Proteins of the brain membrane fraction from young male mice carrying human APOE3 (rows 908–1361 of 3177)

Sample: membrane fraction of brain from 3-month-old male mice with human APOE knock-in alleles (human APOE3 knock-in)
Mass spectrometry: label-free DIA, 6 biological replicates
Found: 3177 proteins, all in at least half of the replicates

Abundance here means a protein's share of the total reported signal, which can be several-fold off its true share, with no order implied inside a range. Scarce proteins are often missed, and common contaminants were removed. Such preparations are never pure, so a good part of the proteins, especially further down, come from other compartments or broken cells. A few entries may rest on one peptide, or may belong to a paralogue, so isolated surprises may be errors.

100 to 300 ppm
Abcb8 [Q9CXJ4]
Abhd12 [Q99LR1]
Acad9 [Q8JZN5]
Acadl [P51174]
Acly [Q91V92]
Acot9 [Q9R0X4]
Actr3b [Q641P0]
Adgrb1 [Q3UHD1]
Agap2 [Q3UHD9]
Agrn [A2ASQ1]
Ahcyl2 [Q68FL4]
Ahsa1 [Q8BK64]
Ajm1 [A2AJA9]
Ak4 [Q9WUR9]
Akap5 [D3YVF0]
Aldh1l1 [Q8R0Y6]
Aldh3a2 [P47740]
Aldh7a1 [Q9DBF1]
Alg2 [Q9DBE8]
Alyref [O08583]
Ap1s1 [P61967]
Ap3b2 [Q9JME5]
Apmap [Q9D7N9]
Arf5 [P84084]
Arf6 [P62331]
Arfgef2 [A2A5R2]
Arfgef3 [Q3UGY8]
Arhgap1 [Q5FWK3]
Arhgef2 [Q60875]
Armc10 [Q9D0L7]
Arpc5 [Q9CPW4]
Arvcf [P98203]
Asrgl1 [Q8C0M9]
Atad1 [Q9D5T0]
Atp2a1 [Q8R429]
Atp6ap2 [Q9CYN9]
Atp6v1g1 [Q9CR51]
Bag6 [Q9Z1R2]
Bcat1 [P24288]
Brsk1 [Q5RJI5]
Btbd17 [Q9DB72]
C1qb [P14106]
C2cd2l [Q80X80]
Ca14 [Q9WVT6]
Cacna2d2 [Q6PHS9]
Cacna2d3 [Q9Z1L5]
Cacnb4 [Q8R0S4]
Cacng2 [O88602]
Cacng8 [Q8VHW2]
Calb2 [Q08331]
Camk4 [P08414]
Cap1 [P40124]
Cap2 [Q9CYT6]
Cask [O70589]
Cbr1 [P48758]
Ccdc177 [Q3UHB8]
Ccny [Q8BGU5]
Ccsap [Q8QZT2]
Cct7 [P80313]
Cdk1 [P11440]
Cdk5 [P49615]
Celf2 [Q9Z0H4]
Cend1 [Q9JKC6]
Chd4 [Q6PDQ2]
Chl1 [P70232]
Chmp4b [Q9D8B3]
Chmp4c [Q9D7F7]
Chp1 [P61022]
Clasp1 [Q80TV8]
Cltb [Q6IRU5]
Cmpk1 [Q9DBP5]
Cmtr2 [Q8BWQ4]
Cntnap2 [Q9CPW0]
Col1a2 [Q01149]
Coro1b [Q9WUM3]
Cox6a1 [P43024]
Cpne4 [Q8BLR2]
Cpne5 [Q8JZW4]
Csnk2a1 [Q60737]
Ctnna1 [P26231]
Cyb5a [P56395]
Cyb5r1 [Q9DB73]
Cyfip1 [Q7TMB8]
Dars1 [Q922B2]
Dazap1 [Q9JII5]
Dbi [P31786]
Ddb1 [Q3U1J4]
Ddt [O35215]
Ddx1 [Q91VR5]
Diras2 [Q5PR73]
Dlg3 [P70175]
Dlgap1 [Q9D415]
Dlgap2 [Q8BJ42]
Dlgap3 [Q6PFD5]
Dlgap4 [B1AZP2]
Dnaja1 [P63037]
Dnaja3 [Q99M87]
Dpysl5 [Q9EQF6]
Dync1i1 [O88485]
Dync1li2 [Q6PDL0]
Dynlrb1 [P62627]
Eci1 [P42125]
Eef1d [P57776]
Efhd2 [Q9D8Y0]
Efr3b [Q6ZQ18]
Eif4a1 [P60843]
Eif4a3 [Q91VC3]
Eif4b [Q8BGD9]
Eif4g1 [Q6NZJ6]
Eif4h [Q9WUK2]
Elavl2 [Q60899]
Elavl3 [Q60900]
Elavl4 [Q61701]
Eno3 [P21550]
Epha4 [Q03137]
Epn1 [Q80VP1]
Eps15l1 [Q60902]
Erc1 [Q99MI1]
Erlin2 [Q8BFZ9]
Ermn [Q5EBJ4]
Exog [Q8C163]
Fam162a [Q9D6U8]
Fam171a2 [A2A699]
Farp1 [F8VPU2]
Fbll1 [Q80WS3]
Fbxo41 [Q6NS60]
Fis1 [Q9CQ92]
Fkbp2 [P45878]
Fkbp8 [O35465]
Fscn1 [Q61553]
Fth1 [P09528]
Fundc2 [Q9D6K8]
Gabbr2 [Q80T41]
Gabrb2 [P63137]
Gabrb3 [P63080]
Gabrg2 [P22723]
Gad1 [P48318]
Gad2 [P48320]
Gars1 [Q9CZD3]
Get3 [O54984]
Ggt7 [Q99JP7]
Gk2 [Q9WU65]
Glo1 [Q9CPU0]
Gnas [Q6R0H7]
Gnb5 [P62881]
Gpd1 [P13707]
Gpd1l [Q3ULJ0]
Gpr37 [Q9QY42]
Gprc5b [Q923Z0]
Gpx4 [O70325]
Gria3 [Q9Z2W9]
Grid2 [Q61625]
Grin2b [Q01097]
Grk2 [Q99MK8]
Gsk3b [Q9WV60]
Gsn [P13020]
Gstm5 [P48774]
Gucy1b1 [O54865]
Hibadh [Q99L13]
Hibch [Q8QZS1]
Hint2 [Q9D0S9]
Hmga1 [P17095]
Hnrnph1 [O35737]
Homer3 [Q99JP6]
Hsd17b11 [Q9EQ06]
Hsd17b4 [P51660]
Hspa12b [Q9CZJ2]
Hspg2 [Q05793]
Hsph1 [Q61699]
Iars2 [Q8BIJ6]
Ilf2 [Q9CXY6]
Impa1 [O55023]
Inpp5a [Q7TNC9]
Itpka [Q8R071]
Itsn1 [Q9Z0R4]
Jam3 [Q9D8B7]
Jup [Q02257]
Kalrn [A2CG49]
Kcna3 [P16390]
Kcnc3 [Q63959]
Kctd16 [Q5DTY9]
Kgd4 [Q9CQX8]
Kif5c [P28738]
Klhl10 [Q9D5V2]
Kpnb1 [P70168]
Ktn1 [Q61595]
Lactb [Q9EP89]
Lamtor1 [Q9CQ22]
Lap3 [Q9CPY7]
Lrpprc [Q6PB66]
Lrrc7 [Q80TE7]
Map2k1 [P31938]
Mapre3 [Q6PER3]
Mccc2 [Q3ULD5]
Mfn2 [Q80U63]
Mgll [O35678]
Mlec [Q6ZQI3]
Mlf2 [Q99KX1]
Mocs3 [A2BDX3]
Mpc1 [P63030]
mt-Nd2 [P03893]
Mtdh [Q80WJ7]
Mthfd1l [Q3V3R1]
Mtx1 [P47802]
Myadm [O35682]
Myh11 [O08638]
Myh14 [Q6URW6]
Myo1d [Q5SYD0]
Nap1l1 [P28656]
Nbea [Q9EPN1]
Ncl [P09405]
Ncs1 [Q8BNY6]
Ndrg4 [Q8BTG7]
Ndufa3 [Q9CQ91]
Ndufaf2 [Q59J78]
Ndufb1 [P0DN34]
Ndufs5 [Q99LY9]
Nebl [Q9DC07]
Npepps [Q11011]
Nptxr [Q99J85]
Nrcam [Q810U4]
Nrn1 [Q8CFV4]
Nrxn1 [Q9CS84]
Oat [P29758]
Ociad1 [Q9CRD0]
Ociad2 [Q9D8W7]
Ogt [Q8CGY8]
Otub1 [Q7TQI3]
Pafah1b1 [P63005]
Pals2 [Q9JLB0]
Pcca [Q91ZA3]
Pccb [Q99MN9]
Pck2 [Q8BH04]
Pcmt1 [P23506]
Pcp4 [P63054]
Pcyox1 [Q9CQF9]
Pcyox1l [Q8C7K6]
Pdap1 [Q3UHX2]
Pex5l [Q8C437]
Pgm2l1 [Q8CAA7]
Phactr1 [Q2M3X8]
Phyhip [Q8K0S0]
Pip5k1c [O70161]
Pld3 [O35405]
Plxna4 [Q80UG2]
Ppid [Q9CR16]
Ppm1h [Q3UYC0]
Ppp1cc [P63087]
Ppp1r12a [Q9DBR7]
Ppp2r2a [Q6P1F6]
Ppp2r5e [Q61151]
Prkar1a [Q9DBC7]
Prkar1b [P12849]
Prkar2a [P12367]
Prrt3 [Q6PE13]
Psat1 [Q99K85]
Psma1 [Q9R1P4]
Psma7 [Q9Z2U0]
Psmb1 [O09061]
Psmb2 [Q9R1P3]
Psmd14 [O35593]
Psmd3 [P14685]
Pspc1 [Q8R326]
Ptbp2 [Q91Z31]
Ptp4a1 [Q63739]
Ptpra [P18052]
Ptprd [Q64487]
Ptprs [B0V2N1]
Pycr2 [Q922Q4]
Q8C3W1 (Uncharacterized protein C1orf198 homolog)
Rab21 [P35282]
Rab31 [Q921E2]
Rab35 [Q6PHN9]
Rab3b [Q9CZT8]
Rac3 [P60764]
Rap1gds1 [E9Q912]
Rapgef4 [Q9EQZ6]
Rbm3 [O89086]
Rbm39 [Q8VH51]
Rbmxl1 [Q91VM5]
Reep2 [Q8VCD6]
Rgs7bp [Q8BQP9]
Rhob [P62746]
Rims1 [Q99NE5]
Rpap3 [Q9D706]
Rpl15 [Q9CZM2]
Rpl18a [P62717]
Rpl21 [O09167]
Rpl8 [P62918]
Rpl9 [P51410]
Rps17 [P63276]
Rps20 [P60867]
Rps23 [P62267]
Rps24 [P62849]
Rps26 [P62855]
Rps4x [P62702]
Rras2 [P62071]
Rtcb [Q99LF4]
S100a13 [P97352]
S1pr1 [O08530]
Safb [D3YXK2]
Sar1a [P36536]
Sars1 [P26638]
Scamp3 [O35609]
Scn2b [Q56A07]
Sec22b [O08547]
Sf3b3 [Q921M3]
Sh3bgrl2 [Q8BG73]
Shank1 [D3YZU1]
Shisa4 [Q8CA71]
Sipa1l1 [Q8C0T5]
Slc1a6 [O35544]
Slc25a1 [Q8JZU2]
Slc25a18 [Q9DB41]
Slc25a27 [Q9D6D0]
Slc25a46 [Q9CQS4]
Slc25a51 [Q5HZI9]
Slc27a4 [Q91VE0]
Slc6a9 [P28571]
Snap23 [O09044]
Snrnp70 [Q62376]
Snrpa1 [P57784]
Snrpb [P27048]
Snrpg [P62309]
Snu13 [Q9D0T1]
Snx1 [Q9WV80]
Sorbs2 [Q3UTJ2]
Sptb [P15508]
Srgap3 [Q812A2]
Srsf2 [Q62093]
Srsf4 [Q8VE97]
Srsf5 [O35326]
St13 [Q99L47]
Stoml2 [Q99JB2]
Strn [O55106]
Stxbp2 [Q64324]
Stxbp5 [Q8K400]
Stxbp5l [Q5DQR4]
Syn3 [Q8JZP2]
Syne1 [Q6ZWR6]
Synj2bp [Q9D6K5]
Syt12 [Q920N7]
Tbc1d10b [Q8BHL3]
Tfrc [Q62351]
Them4 [Q3UUI3]
Timm22 [Q9CQ85]
Tmed10 [Q9D1D4]
Tmed9 [Q99KF1]
Tmem126a [Q9D8Y1]
Tmem14c [Q9CQN6]
Tmem256 [Q5F285]
Tmem35a [Q9D328]
Tmx2 [Q9D710]
Tmx4 [Q8C0L0]
Tom1l2 [Q5SRX1]
Tomm22 [Q9CPQ3]
Tomm40 [Q9QYA2]
Tprg1l [Q9DBS2]
Tra2a [Q6PFR5]
Tra2b [P62996]
Trim28 [Q62318]
Trim3 [Q9R1R2]
Tspan2 [Q922J6]
Tst [P52196]
Ttc7b [E9Q6P5]
Twf1 [Q91YR1]
U2af2 [P26369]
Unc13a [Q4KUS2]
Uqcrh [P99028]
Vps13a [Q5H8C4]
Vps26b [Q8C0E2]
Vps4a [Q8VEJ9]
Wars1 [P32921]
Wasf1 [Q8R5H6]
Wasf3 [Q8VHI6]
Wdr37 [Q8CBE3]
Wdr7 [Q920I9]
Wfs1 [P56695]
Ykt6 [Q9CQW1]

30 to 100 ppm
Abcb7 [Q61102]
Ablim1 [Q8K4G5]
Acadm [P45952]
Acadvl [P50544]
Adam11 [Q9R1V4]
Agap3 [Q8VHH5]
Agpat4 [Q8K4X7]
Apool [Q78IK4]
Arl8b [Q9CQW2]
Arrb1 [Q8BWG8]
Asah1 [Q9WV54]
Bcl2l13 [P59017]
C1qc [Q02105]
Cacna1e [Q61290]
Chmp6 [P0C0A3]
Csnk1d [Q9DC28]
Dclk2 [Q6PGN3]
Dync1i2 [O88487]
Eif5a [P63242]
Epn2 [Q8CHU3]
Etf1 [Q8BWY3]
Fam177a1 [Q8BR63]
Fam241b [Q9D882]
Farsb [Q9WUA2]
Flna [Q8BTM8]
Fubp1 [Q91WJ8]
Gsk3a [Q2NL51]
Hacd3 [Q8K2C9]
Hadh [Q61425]
Hapln2 [Q9ESM3]
Hapln4 [Q80WM4]
Hmgb1 [P63158]
Igsf21 [Q7TNR6]
Klc1 [O88447]
Krt8 [P11679]
Map7d1 [A2AJI0]
Mark2 [Q05512]
Mob4 [Q6PEB6]
Nckipsd [Q9ESJ4]
Nomo1 [Q6GQT9]
Nt5dc3 [Q3UHB1]
Nudt21 [Q9CQF3]
Ola1 [Q9CZ30]
Osbpl8 [B9EJ86]
Padi2 [Q08642]
Pdk1 [Q8BFP9]
Pdxp [P60487]
Pfkl [P12382]
Pkp4 [Q68FH0]
Plxna1 [P70206]
Ppa1 [Q9D819]
Ppfia2 [Q8BSS9]
Prune1 [Q8BIW1]
Psma6 [Q9QUM9]
Psme2 [P97372]
Rab39b [Q8BHC1]
Rab5b [P61021]
Raly [Q64012]
RO60 [O08848]
Rpl10 [Q6ZWV3]
Ruvbl2 [Q9WTM5]
Scn1b [P97952]
Scrn1 [Q9CZC8]
Shisa7 [Q8C3Q5]
Slc9a1 [Q61165]
Smap2 [Q7TN29]
Srsf10 [Q9R0U0]
Tjp1 [P39447]
Top2b [Q64511]
Tpd52 [Q62393]
Tpp1 [O89023]
Twf2 [Q9Z0P5]
Ugp2 [Q91ZJ5]
Vma21 [Q78T54]
Vps45 [P97390]